Rattus norvegicus Flrt2 (Leucine-rich repeat transmembrane protein FLRT2)

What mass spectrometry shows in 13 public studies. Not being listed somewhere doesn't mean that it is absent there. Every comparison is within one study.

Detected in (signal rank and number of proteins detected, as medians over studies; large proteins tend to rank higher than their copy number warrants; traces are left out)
urine  rank 1200 of 1900 (1 study)
bone marrow mesenchymal stromal cells  rank 3000 of 7300 (1 study)
frontal cortex  rank 2800 of 5800 (2 studies, 2600 to 3000)
cardiomyocytes  rank 2100 of 3000 (1 study)
atrial cardiomyocytes  rank 3000 of 4400 (1 study)
hippocampus  rank 5100 of 8500 (2 studies, 4500 to 5700)

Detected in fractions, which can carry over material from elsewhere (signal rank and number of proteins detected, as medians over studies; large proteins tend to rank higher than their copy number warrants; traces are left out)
L6 myoblasts, membranes  rank 1400 of 6200 (1 study)

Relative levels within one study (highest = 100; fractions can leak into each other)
microvascular fragment spheroids 100, angiotumoroids 21

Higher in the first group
angiotumoroid (tumor cells plus microvascular fragments) vs tumor cell spheroid — angiotumoroids of primary rat breast tumor cells co-cultured with adipose-derived microvascular fragments in low-attachment culture vs spheroids of primary rat breast tumor cells grown in low-attachment culture — quantified only in Angiotumoroid (n=4)
6 h after oleic acid vs before treatment — lung tissue of rats — 1.5x (n=3)
Tbx18 transduction vs GFP transduction — neonatal rat ventricular myocytes in culture — 1.8x (n=5)

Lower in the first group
angiotumoroid (tumor cells plus microvascular fragments) vs microvascular fragment spheroid — angiotumoroids of primary rat breast tumor cells co-cultured with adipose-derived microvascular fragments in low-attachment culture vs spheroids of rat adipose-derived microvascular fragments grown in low-attachment culture — 4.7x (n=4)

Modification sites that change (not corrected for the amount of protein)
S651 phosphorylation (D3ZTV3): berberine vs untreated — differentiated rat L6 myotubes — 2.4x higher (n=4)
S651 phosphorylation (D3ZTV3): DNP vs untreated — differentiated rat L6 myotubes — 4.7x higher (n=4)
S651 phosphorylation (D3ZTV3): aripiprazole vs untreated — differentiated rat L6 myotubes — 3.2x higher (n=4)
S651 phosphorylation (D3ZTV3): hyperosmotic stress vs untreated — differentiated rat L6 myotubes — 2.5x lower (n=3)